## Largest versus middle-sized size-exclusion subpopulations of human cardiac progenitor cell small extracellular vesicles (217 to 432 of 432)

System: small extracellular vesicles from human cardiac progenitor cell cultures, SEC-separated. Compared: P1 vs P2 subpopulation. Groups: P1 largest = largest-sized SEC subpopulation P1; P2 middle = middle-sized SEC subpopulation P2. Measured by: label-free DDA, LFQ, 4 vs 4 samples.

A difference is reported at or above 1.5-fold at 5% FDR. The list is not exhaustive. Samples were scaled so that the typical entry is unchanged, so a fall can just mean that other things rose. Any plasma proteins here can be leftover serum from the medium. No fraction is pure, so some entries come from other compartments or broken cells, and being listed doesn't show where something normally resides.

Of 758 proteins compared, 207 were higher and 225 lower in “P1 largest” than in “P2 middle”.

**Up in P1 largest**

| symbol | name | factor | replicates agreeing |
| --- | --- | --- | --- |
| MME | Neprilysin | 3x | 4/4 |
| MEAK7 | MTOR-associated protein MEAK7 | 2.9x | 4/4 |
| VCAN | Versican core protein | 2.9x | 4/4 |
| PTX3 | Pentraxin-related protein PTX3 | 2.9x | 4/4 |
| LDHA | L-lactate dehydrogenase A chain | 2.9x | 4/4 |
| RAB35 | Ras-related protein Rab-35 | 2.9x | 4/4 |
| TAGLN | Transgelin | 2.9x | 4/4 |
| ANXA4 | Annexin A4 | 2.9x | 4/4 |
| GNA11 | Guanine nucleotide-binding protein subunit alpha-11 | 2.9x | 4/4 |
| PPIA | Peptidyl-prolyl cis-trans isomerase A | 2.8x | 4/4 |
| ITGA2 | Integrin alpha-2 | 2.8x | 4/4 |
| SLC7A11 | Cystine/glutamate transporter | 2.8x | 4/4 |
| FKBP1A | Peptidyl-prolyl cis-trans isomerase FKBP1A | 2.8x | 4/4 |
| RHOA | Transforming protein RhoA | 2.8x | 4/4 |
| SLC16A3 | Monocarboxylate transporter 4 | 2.8x | 4/4 |
| CYRIB | CYFIP-related Rac1 interactor B | 2.7x | 4/4 |
| S100A10 | Protein S100-A10 | 2.7x | 4/4 |
| CTNNA1 | Catenin alpha-1 | 2.7x | 4/4 |
| ITGB3 | Integrin beta-3 | 2.7x | 4/4 |
| SLC2A1 | Solute carrier family 2, facilitated glucose transporter member 1 | 2.7x | 4/4 |
| ANO6 | Anoctamin-6 | 2.7x | 4/4 |
| RAB6A/RAB6B | Ras-related protein Rab-6A | 2.7x | 4/4 |
| MPZL1 | Myelin protein zero-like protein 1 | 2.7x | 4/4 |
| GNB4 | Guanine nucleotide-binding protein subunit beta-4 | 2.6x | 4/4 |
| RALA | Ras-related protein Ral-A | 2.6x | 4/4 |
| CD55 | Complement decay-accelerating factor | 2.6x | 4/4 |
| CDCP1 | CUB domain-containing protein 1 | 2.6x | 4/4 |
| RECK | Reversion-inducing cysteine-rich protein with Kazal motifs | 2.5x | 4/4 |
| YES1 | Tyrosine-protein kinase Yes | 2.5x | 4/4 |
| NRAS | GTPase NRas | 2.5x | 4/4 |
| PACSIN2 | Protein kinase C and casein kinase substrate in neurons protein 2 | 2.5x | 4/4 |
| CD44 | CD44 antigen | 2.4x | 4/4 |
| GNAI3 | Guanine nucleotide-binding protein G(i) subunit alpha-3 | 2.4x | 4/4 |
| FSTL1 | Follistatin-related protein 1 | 2.4x | 4/4 |
| SPARC | SPARC | 2.3x | 4/4 |
| SLC1A5 | Neutral amino acid transporter B(0) | 2.3x | 4/4 |
| RHOG | Rho-related GTP-binding protein RhoG | 2.3x | 4/4 |
| SLC4A7 | Sodium bicarbonate cotransporter 3 | 2.3x | 4/4 |
| PRDX1 | Peroxiredoxin-1 | 2.3x | 4/4 |
| GLO1 | Lactoylglutathione lyase | 2.3x | 4/4 |
| JUP | Junction plakoglobin | 2.3x | 4/4 |
| CAPZA1 | F-actin-capping protein subunit alpha-1 | 2.3x | 4/4 |
| RNH1 | Ribonuclease inhibitor | 2.3x | 4/4 |
| ITGB1 | Integrin beta-1 | 2.2x | 4/4 |
| EPHB2 | Ephrin type-B receptor 2 | 2.2x | 4/4 |
| BCAM | Basal cell adhesion molecule | 2.2x | 4/4 |
| B2M | Beta-2-microglobulin | 2.2x | 4/4 |
| GSTP1 | Glutathione S-transferase P | 2.2x | 4/4 |
| HAPLN3 | Hyaluronan and proteoglycan link protein 3 | 2.2x | 4/4 |
| ALCAM | CD166 antigen | 2.2x | 4/4 |
| RAB8A | Ras-related protein Rab-8A | 2.2x | 4/4 |
| MCAM | Cell surface glycoprotein MUC18 | 2.2x | 4/4 |
| RRAS2 | Ras-related protein R-Ras2 | 2.2x | 4/4 |
| PHGDH | D-3-phosphoglycerate dehydrogenase | 2.1x | 4/4 |
| PDGFRB | Platelet-derived growth factor receptor beta | 2.1x | 4/4 |
| NT5E | 5'-nucleotidase | 2.1x | 4/4 |
| VAT1 | Synaptic vesicle membrane protein VAT-1 homolog | 2.1x | 4/4 |
| ANPEP | Aminopeptidase N | 2x | 4/4 |
| SLC3A2 | Amino acid transporter heavy chain SLC3A2 | 2x | 4/4 |
| ADAM17 | Disintegrin and metalloproteinase domain-containing protein 17 | 2x | 4/4 |
| SLC7A1 | High affinity cationic amino acid transporter 1 | 2x | 4/4 |
| CDH13 | Cadherin-13 | 2x | 4/4 |
| VCL | Vinculin | 2x | 4/4 |
| CYFIP1 | Cytoplasmic FMR1-interacting protein 1 | 2x | 4/4 |
| SLC39A14 | Metal cation symporter ZIP14 | 1.9x | 4/4 |
| ECE1 | Endothelin-converting enzyme 1 | 1.9x | 4/4 |
| PARK7 | Parkinson disease protein 7 | 1.9x | 4/4 |
| PACSIN3 | Protein kinase C and casein kinase substrate in neurons protein 3 | 1.9x | 4/4 |
| CTNNB1 | Catenin beta-1 | 1.9x | 4/4 |
| LYN | Tyrosine-protein kinase Lyn | 1.9x | 4/4 |
| SLC7A2 | Cationic amino acid transporter 2 | 1.9x | 4/4 |
| THY1 | Thy-1 membrane glycoprotein | 1.9x | 4/4 |
| ABCE1 | ATP-binding cassette sub-family E member 1 | 1.9x | 4/4 |
| GLIPR2 | Golgi-associated plant pathogenesis-related protein 1 | 1.8x | 4/4 |
| CAPZB | F-actin-capping protein subunit beta | 1.8x | 4/4 |
| CACNA2D1 | Voltage-dependent calcium channel subunit alpha-2/delta-1 | 1.8x | 4/4 |
| EPHA2 | Ephrin type-A receptor 2 | 1.8x | 4/4 |
| ARPC1B | Actin-related protein 2/3 complex subunit 1B | 1.8x | 4/4 |
| RRAS | Ras-related protein R-Ras | 1.8x | 4/4 |
| CD47 | Leukocyte surface antigen CD47 | 1.8x | 4/4 |
| RAB2A/RAB2B | Ras-related protein Rab-2A | 1.8x | 4/4 |
| S100A11 | Protein S100-A11 | 1.8x | 4/4 |
| ANXA3 | Annexin A3 | 1.8x | 4/4 |
| VCP | Transitional endoplasmic reticulum ATPase | 1.8x | 4/4 |
| RAB1A | Ras-related protein Rab-1A | 1.8x | 4/4 |
| ENG | Endoglin | 1.8x | 4/4 |
| BST1 | ADP-ribosyl cyclase/cyclic ADP-ribose hydrolase 2 | 1.8x | 4/4 |
| TENM3 | Teneurin-3 | 1.8x | 4/4 |
| GOLGA7 | Golgin subfamily A member 7 | 1.7x | 4/4 |
| RAB31 | Ras-related protein Rab-31 | 1.7x | 4/4 |
| PECAM1 | Platelet endothelial cell adhesion molecule | 1.7x | 4/4 |
| UBE2N/UBE2NL | Ubiquitin-conjugating enzyme E2 N | 1.7x | 4/4 |
| MMP14 | Matrix metalloproteinase-14 | 1.7x | 4/4 |
| RAB34 | Ras-related protein Rab-34 | 1.6x | 4/4 |
| TAGLN2 | Transgelin-2 | 1.6x | 4/4 |
| RAB1B | Ras-related protein Rab-1B | 1.6x | 4/4 |
| G6PD | Glucose-6-phosphate 1-dehydrogenase | 1.6x | 4/4 |
| GARS1 | Glycine--tRNA ligase | 1.6x | 4/4 |
| ADGRE5 | Adhesion G protein-coupled receptor E5 | 1.6x | 4/4 |
| CDC42 | Cell division control protein 42 homolog | 1.6x | 4/4 |
| SCARB1 | Scavenger receptor class B member 1 | 1.6x | 4/4 |
| NRP1 | Neuropilin-1 | 1.5x | 4/4 |
| CAPN2 | Calpain-2 catalytic subunit | 1.5x | 4/4 |
| MYL6 | Myosin light polypeptide 6 | 1.5x | 4/4 |

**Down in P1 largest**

| gene | protein | factor | replicates agreeing |
| --- | --- | --- | --- |
| THBS1 | Thrombospondin-1 | 2.3x | 4/4 |
| PSMD7 | 26S proteasome non-ATPase regulatory subunit 7 | 2.3x | 4/4 |
| LIPG | Endothelial lipase | 2.3x | 4/4 |
| RPS23 | Small ribosomal subunit protein uS12 | 2.3x | 4/4 |
| B4GALT5 | Beta-1,4-galactosyltransferase 5 | 2.2x | 4/4 |
| CD81 | CD81 antigen | 2.2x | 4/4 |
| GANAB | Neutral alpha-glucosidase AB | 2.2x | 4/4 |
| RPL3 | Large ribosomal subunit protein uL3 | 2.2x | 4/4 |
| RPS26/RPS26P11 | Small ribosomal subunit protein eS26 | 2.2x | 4/4 |
| WBP2 | WW domain-binding protein 2 | 2.2x | 2/2 |
| PDIA6 | Protein disulfide-isomerase A6 | 2.2x | 3/3 |
| PLSCR1 | Phospholipid scramblase 1 | 2.2x | 4/4 |
| DNAJA1 | DnaJ homolog subfamily A member 1 | 2.2x | 4/4 |
| RPL7 | Large ribosomal subunit protein uL30 | 2.2x | 4/4 |
| MYH9 | Myosin-9 | 2.2x | 4/4 |
| RPS8 | Small ribosomal subunit protein eS8 | 2.2x | 4/4 |
| PSMC4 | 26S proteasome regulatory subunit 6B | 2.2x | 4/4 |
| P4HB | Protein disulfide-isomerase | 2.1x | 4/4 |
| SCARB2 | Lysosome membrane protein 2 | 2.1x | 4/4 |
| COPB1 | Coatomer subunit beta | 2.1x | 4/4 |
| TGFBI | Transforming growth factor-beta-induced protein ig-h3 | 2.1x | 4/4 |
| TSPAN14 | Tetraspanin-14 | 2.1x | 4/4 |
| HTRA1 | Serine protease HTRA1 | 2.1x | 4/4 |
| SCFD1 | Sec1 family domain-containing protein 1 | 2.1x | 4/4 |
| RPS7 | Small ribosomal subunit protein eS7 | 2x | 4/4 |
| UBASH3B | Ubiquitin-associated and SH3 domain-containing protein B | 2x | 3/3 |
| PROCR | Endothelial protein C receptor | 2x | 4/4 |
| CPNE2 | Copine-2 | 2x | 4/4 |
| MMP1 | Interstitial collagenase | 2x | 2/2 |
| DIP2B | Disco-interacting protein 2 homolog B | 2x | 4/4 |
| TGFB1 | Transforming growth factor beta-1 proprotein | 2x | 4/4 |
| DNAJA2 | DnaJ homolog subfamily A member 2 | 2x | 4/4 |
| AHSA1 | Activator of 90 kDa heat shock protein ATPase homolog 1 | 2x | 4/4 |
| RPS3 | Small ribosomal subunit protein uS3 | 2x | 4/4 |
| MGAT4B | Alpha-1,3-mannosyl-glycoprotein 4-beta-N-acetylglucosaminyltransferase B | 2x | 4/4 |
| QSOX2 | Sulfhydryl oxidase 2 | 2x | 4/4 |
| RPLP0/RPLP0P6 | Large ribosomal subunit protein uL10 | 2x | 4/4 |
| NPM1 | Nucleophosmin | 2x | 4/4 |
| NOTCH3 | Neurogenic locus notch homolog protein 3 | 2x | 4/4 |
| DDX1 | ATP-dependent RNA helicase DDX1 | 1.9x | 4/4 |
| PSMD13 | 26S proteasome non-ATPase regulatory subunit 13 | 1.9x | 4/4 |
| ITPA | Inosine triphosphate pyrophosphatase | 1.9x | 3/3 |
| HSPA5 | Endoplasmic reticulum chaperone BiP | 1.9x | 4/4 |
| RPL13A | Large ribosomal subunit protein uL13 | 1.9x | 3/3 |
| CTSD | Cathepsin D | 1.9x | 4/4 |
| TUBA4A | Tubulin alpha-4A chain | 1.9x | 4/4 |
| CHST14 | Carbohydrate sulfotransferase 14 | 1.9x | 4/4 |
| COPZ1 | Coatomer subunit zeta-1 | 1.9x | 4/4 |
| UBC/UBB/UBA52 | Polyubiquitin-C | 1.9x | 4/4 |
| SERPINE1 | Plasminogen activator inhibitor 1 | 1.9x | 4/4 |
| PSMC3 | 26S proteasome regulatory subunit 6A | 1.9x | 4/4 |
| ITGB8 | Integrin beta-8 | 1.9x | 4/4 |
| EIF3L | Eukaryotic translation initiation factor 3 subunit L | 1.9x | 4/4 |
| RPL17 | Large ribosomal subunit protein uL22 | 1.9x | 4/4 |
| USP47 | Ubiquitin carboxyl-terminal hydrolase 47 | 1.9x | 2/2 |
| DDX39B | Spliceosome RNA helicase DDX39B | 1.8x | 4/4 |
| MAP1B | Microtubule-associated protein 1B | 1.8x | 4/4 |
| EIF3M | Eukaryotic translation initiation factor 3 subunit M | 1.8x | 3/3 |
| SCAMP3 | Secretory carrier-associated membrane protein 3 | 1.8x | 2/2 |
| RPL10 | Large ribosomal subunit protein uL16 | 1.8x | 4/4 |
| EVA1B | Protein eva-1 homolog B | 1.8x | 4/4 |
| RPL6 | Large ribosomal subunit protein eL6 | 1.8x | 4/4 |
| KPNA4 | Importin subunit alpha-3 | 1.8x | 4/4 |
| DYNC1H1 | Cytoplasmic dynein 1 heavy chain 1 | 1.8x | 4/4 |
| PLTP | Phospholipid transfer protein | 1.8x | 4/4 |
| FASN | Fatty acid synthase | 1.8x | 4/4 |
| POSTN | Periostin | 1.8x | 4/4 |
| EIF3C/EIF3CL | Eukaryotic translation initiation factor 3 subunit C | 1.8x | 4/4 |
| TSPAN9 | Tetraspanin-9 | 1.8x | 4/4 |
| IPO9 | Importin-9 | 1.8x | 4/4 |
| VIM | Vimentin | 1.8x | 4/4 |
| RPL23 | Large ribosomal subunit protein uL14 | 1.7x | 4/4 |
| COL4A2 | Collagen alpha-2(IV) chain | 1.7x | 4/4 |
| SARS1 | Serine--tRNA ligase, cytoplasmic | 1.7x | 4/4 |
| ADAM10 | Disintegrin and metalloproteinase domain-containing protein 10 | 1.7x | 4/4 |
| ATP6V0D1 | V-type proton ATPase subunit d 1 | 1.7x | 4/4 |
| LAMTOR1 | Ragulator complex protein LAMTOR1 | 1.7x | 4/4 |
| XPO1 | Exportin-1 | 1.7x | 4/4 |
| EIF3F | Eukaryotic translation initiation factor 3 subunit F | 1.7x | 3/3 |
| GBA1 | Lysosomal acid glucosylceramidase | 1.7x | 2/2 |
| ILF2 | Interleukin enhancer-binding factor 2 | 1.7x | 3/3 |
| ABI3BP | Target of Nesh-SH3 | 1.7x | 4/4 |
| RPS13 | Small ribosomal subunit protein uS15 | 1.7x | 4/4 |
| PSMC6 | 26S proteasome regulatory subunit 10B | 1.7x | 4/4 |
| RPS4X | Small ribosomal subunit protein eS4, X isoform | 1.6x | 4/4 |
| PXDN | Peroxidasin homolog | 1.6x | 4/4 |
| DCN | Decorin | 1.6x | 4/4 |
| GMPPB | Mannose-1-phosphate guanylyltransferase catalytic subunit beta | 1.6x | 2/2 |
| CA12 | Carbonic anhydrase 12 | 1.6x | 4/4 |
| MRGPRF | Mas-related G-protein coupled receptor member F | 1.6x | 4/4 |
| EIF3A | Eukaryotic translation initiation factor 3 subunit A | 1.6x | 4/4 |
| PODN | Podocan | 1.6x | 4/4 |
| XPNPEP1 | Xaa-Pro aminopeptidase 1 | 1.6x | 4/4 |
| TUBB3 | Tubulin beta-3 chain | 1.6x | 4/4 |
| CLTC | Clathrin heavy chain 1 | 1.6x | 4/4 |
| ARCN1 | Coatomer subunit delta | 1.6x | 4/4 |
| ADK | Adenosine kinase | 1.6x | 4/4 |
| PYGB | Glycogen phosphorylase, brain form | 1.6x | 4/4 |
| LTBP1 | Latent-transforming growth factor beta-binding protein 1 | 1.6x | 4/4 |
| SH3GL1 | Endophilin-A2 | 1.6x | 4/4 |
| EIF3K | Eukaryotic translation initiation factor 3 subunit K | 1.6x | 3/3 |
| UGDH | UDP-glucose 6-dehydrogenase | 1.6x | 4/4 |
| TPST1 | Protein-tyrosine sulfotransferase 1 | 1.6x | 4/4 |
| FAT1 | Protocadherin Fat 1 | 1.5x | 4/4 |
| RPSA | Small ribosomal subunit protein uS2 | 1.5x | 4/4 |
| ACP2 | Lysosomal acid phosphatase | 1.5x | 3/3 |
| TUBA1B | Tubulin alpha-1B chain | 1.5x | 4/4 |
| EFEMP2 | EGF-containing fibulin-like extracellular matrix protein 2 | 1.5x | 4/4 |
| INHBA | Inhibin beta A chain | 1.5x | 4/4 |
| SEPTIN11 | Septin-11 | 1.5x | 4/4 |
| HNRNPK | Heterogeneous nuclear ribonucleoprotein K | 1.5x | 4/4 |
| CSPG4 | Chondroitin sulfate proteoglycan 4 | 1.5x | 4/4 |